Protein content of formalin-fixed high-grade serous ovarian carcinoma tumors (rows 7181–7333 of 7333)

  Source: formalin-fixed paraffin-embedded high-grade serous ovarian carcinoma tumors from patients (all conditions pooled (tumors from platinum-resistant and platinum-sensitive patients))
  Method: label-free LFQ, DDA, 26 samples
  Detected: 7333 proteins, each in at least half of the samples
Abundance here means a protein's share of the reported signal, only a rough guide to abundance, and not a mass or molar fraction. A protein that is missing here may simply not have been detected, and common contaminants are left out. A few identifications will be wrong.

GANC: 0.53 ppm, found in 13 of 26; LEFTY2/LEFTY1: 0.53 ppm, found in 14 of 26; KIF16B: 0.52 ppm, found in 19 of 26; FBXO30: 0.52 ppm, found in 17 of 26; KLF12: 0.52 ppm, found in 16 of 26; ACTR3B/ACTR3C: 0.52 ppm, found in 13 of 26; PABIR2: 0.52 ppm, found in 15 of 26; CUL9: 0.52 ppm, found in 14 of 26; WBP4: 0.52 ppm, found in 16 of 26; DNAJB14: 0.52 ppm, found in 16 of 26; SLC3A1: 0.52 ppm, found in 16 of 26; DHX32: 0.51 ppm, found in 18 of 26; CRISPLD2: 0.51 ppm, found in 13 of 26; GAL3ST4: 0.51 ppm, found in 16 of 26; SPAG1: 0.51 ppm, found in 17 of 26; GPN3: 0.51 ppm, found in 13 of 26; BEND3: 0.51 ppm, found in 16 of 26; PRKX/PRKY: 0.5 ppm, found in 18 of 26; UNC5B: 0.5 ppm, found in 14 of 26; DHX34: 0.5 ppm, found in 19 of 26; GIMAP7: 0.5 ppm, found in 15 of 26; TIMM17A: 0.5 ppm, found in 14 of 26; ELP5: 0.5 ppm, found in 14 of 26; FCN3: 0.5 ppm, found in 16 of 26; IGFBP3: 0.49 ppm, found in 15 of 26; SPDL1: 0.49 ppm, found in 13 of 26; ZBTB7A: 0.49 ppm, found in 14 of 26; PPP1R35: 0.49 ppm, found in 13 of 26.
SREK1IP1: 0.48 ppm, found in 17 of 26; CTSF: 0.48 ppm, found in 16 of 26; COL6A6: 0.48 ppm, found in 13 of 26; PCDHGB1/PCDHGB2/PCDHGB5: 0.48 ppm, found in 13 of 26; TNIP1: 0.47 ppm, found in 19 of 26; MAP3K5: 0.46 ppm, found in 15 of 26; TMEM259: 0.46 ppm, found in 18 of 26; STK25: 0.45 ppm, found in 13 of 26; MACC1: 0.45 ppm, found in 14 of 26; IGLV5-39/IGLV5-45: 0.45 ppm, found in 15 of 26; JADE3: 0.45 ppm, found in 13 of 26; PLSCR4: 0.45 ppm, found in 16 of 26; COBL: 0.45 ppm, found in 15 of 26; PJA2: 0.45 ppm, found in 15 of 26; SYDE1: 0.44 ppm, found in 15 of 26; AKR7A3: 0.43 ppm, found in 18 of 26; CYREN: 0.43 ppm, found in 13 of 26; TKTL1: 0.43 ppm, found in 25 of 26; ZNF740: 0.42 ppm, found in 14 of 26; CUEDC1: 0.42 ppm, found in 13 of 26; MTFR1: 0.42 ppm, found in 14 of 26; COA5: 0.41 ppm, found in 13 of 26; VEZT: 0.41 ppm, found in 14 of 26; MLLT6: 0.41 ppm, found in 13 of 26; TUBA8: 0.4 ppm, found in 21 of 26; SLC25A16: 0.4 ppm, found in 14 of 26; RFLNA: 0.39 ppm, found in 13 of 26; ELAPOR1: 0.39 ppm, found in 14 of 26.
AIG1: 0.39 ppm, found in 17 of 26; PADI4: 0.38 ppm, found in 15 of 26; SRGN: 0.38 ppm, found in 17 of 26; RPP14: 0.38 ppm, found in 14 of 26; GLCCI1: 0.38 ppm, found in 15 of 26; EDEM2: 0.37 ppm, found in 14 of 26; NT5C3B: 0.37 ppm, found in 13 of 26; FKBP14: 0.37 ppm, found in 17 of 26; WEE1: 0.37 ppm, found in 15 of 26; C15orf40: 0.37 ppm, found in 15 of 26; PHAF1: 0.37 ppm, found in 13 of 26; GUCY1B1: 0.36 ppm, found in 14 of 26; IP6K1: 0.36 ppm, found in 13 of 26; EGFL7: 0.36 ppm, found in 13 of 26; OSCP1: 0.36 ppm, found in 14 of 26; ACTR6: 0.36 ppm, found in 13 of 26; ZNF813: 0.36 ppm, found in 15 of 26; FGF1: 0.36 ppm, found in 18 of 26; CHSY1: 0.35 ppm, found in 16 of 26; FOS: 0.35 ppm, found in 14 of 26; GTSF1: 0.35 ppm, found in 13 of 26; SCGN: 0.34 ppm, found in 13 of 26; TMEM168: 0.34 ppm, found in 14 of 26; PGK2: 0.34 ppm, found in 13 of 26; DPEP3: 0.34 ppm, found in 14 of 26; ZBP1: 0.33 ppm, found in 15 of 26; PRG4: 0.33 ppm, found in 18 of 26; BUB1: 0.32 ppm, found in 13 of 26.
SP4: 0.32 ppm, found in 16 of 26; MTSS2: 0.32 ppm, found in 13 of 26; THBS4: 0.31 ppm, found in 13 of 26; CCDC186: 0.31 ppm, found in 15 of 26; TBC1D8B: 0.31 ppm, found in 14 of 26; INTS15: 0.31 ppm, found in 13 of 26; SHROOM2: 0.3 ppm, found in 13 of 26; AFMID: 0.3 ppm, found in 13 of 26; TDG: 0.3 ppm, found in 13 of 26; TSPAN7: 0.3 ppm, found in 13 of 26; APBB1: 0.3 ppm, found in 14 of 26; CHIT1: 0.29 ppm, found in 13 of 26; ADAMTSL4: 0.29 ppm, found in 14 of 26; HLCS: 0.29 ppm, found in 14 of 26; FAM180A: 0.29 ppm, found in 14 of 26; PRKAB2: 0.29 ppm, found in 13 of 26; SLIT3: 0.29 ppm, found in 14 of 26; ZBTB40: 0.29 ppm, found in 14 of 26; FGFR1: 0.29 ppm, found in 14 of 26; RTL1: 0.28 ppm, found in 24 of 26; CEACAM1: 0.28 ppm, found in 20 of 26; KSR1: 0.28 ppm, found in 16 of 26; NCCRP1: 0.28 ppm, found in 18 of 26; SMG5: 0.27 ppm, found in 13 of 26; DERL3: 0.27 ppm, found in 16 of 26; ACBD6: 0.27 ppm, found in 14 of 26; RARRES1: 0.27 ppm, found in 15 of 26; OSBPL7: 0.27 ppm, found in 14 of 26.
PXDC1: 0.27 ppm, found in 16 of 26; XPO6: 0.26 ppm, found in 13 of 26; SIRT6: 0.26 ppm, found in 15 of 26; LGALS2: 0.26 ppm, found in 23 of 26; RBM43: 0.26 ppm, found in 13 of 26; STC1: 0.26 ppm, found in 14 of 26; FAM83D: 0.25 ppm, found in 13 of 26; DCBLD2: 0.24 ppm, found in 15 of 26; HAUS2: 0.24 ppm, found in 13 of 26; B4GALT4: 0.24 ppm, found in 15 of 26; KLK10: 0.24 ppm, found in 14 of 26; FAHD2B: 0.23 ppm, found in 14 of 26; RGL1: 0.23 ppm, found in 14 of 26; RAD9A: 0.23 ppm, found in 15 of 26; EFCAB5: 0.23 ppm, found in 13 of 26; MTMR10: 0.22 ppm, found in 14 of 26; CPNE8: 0.22 ppm, found in 13 of 26; CENPX: 0.2 ppm, found in 14 of 26; AGMAT: 0.2 ppm, found in 15 of 26; DLK1: 0.19 ppm, found in 13 of 26; VIL1: 0.17 ppm, found in 25 of 26; FHIP1B: 0.16 ppm, found in 13 of 26; FAM53C: 0.16 ppm, found in 14 of 26; AKR1C1: 0.15 ppm, found in 15 of 26; HAPLN1: 0.15 ppm, found in 20 of 26; MUC4: 0.15 ppm, found in 13 of 26; LACC1: 0.14 ppm, found in 20 of 26; RAP1GAP2: 0.13 ppm, found in 13 of 26.
OLFM4: 0.12 ppm, found in 20 of 26; LRRN4: 0.12 ppm, found in 13 of 26; PHLPP1: 0.11 ppm, found in 16 of 26; SAV1: 0.11 ppm, found in 18 of 26; CYP4X1: 0.1 ppm, found in 16 of 26; CPA2: 0.1 ppm, found in 21 of 26; SERPINI2: 0.085 ppm, found in 21 of 26; PGLYRP1: 0.056 ppm, found in 13 of 26; GSTA1: 0.052 ppm, found in 16 of 26; CDA: 0.046 ppm, found in 13 of 26; CEACAM8: 0.045 ppm, found in 13 of 26; CPA1: 0.038 ppm, found in 14 of 26; IVL: 0.021 ppm, found in 18 of 26.